**eIF-2-alpha kinase activator gcn1 (gcn1), Schizosaccharomyces pombe**

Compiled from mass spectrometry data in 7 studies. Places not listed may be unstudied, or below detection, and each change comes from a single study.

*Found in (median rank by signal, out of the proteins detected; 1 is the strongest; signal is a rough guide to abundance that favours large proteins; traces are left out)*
- cultured cells: #430 of 2400 (4 studies, 270 to 1300)

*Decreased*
- phosphate-free medium for 8 h vs before starvation, in Schizosaccharomyces pombe whole-cell lysates: 1.4×
- phosphate-free medium for 12 h vs before starvation, in Schizosaccharomyces pombe whole-cell lysates: 1.4×
- phosphate-free medium for 24 h vs before starvation, in Schizosaccharomyces pombe whole-cell lysates: 1.7×

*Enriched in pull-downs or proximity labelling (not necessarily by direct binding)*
- Hap2-GFP pull-down vs untagged control, in anti-GFP pull-downs from fission yeast cells: 19× (n=3)
- Epe1-GFP pull-down vs untagged control, in anti-GFP pull-downs from Schizosaccharomyces pombe cells: 22× (n=3)
- Epe1ΔN150-GFP pull-down vs untagged control, in anti-GFP pull-downs from Schizosaccharomyces pombe cells: 20× (n=3)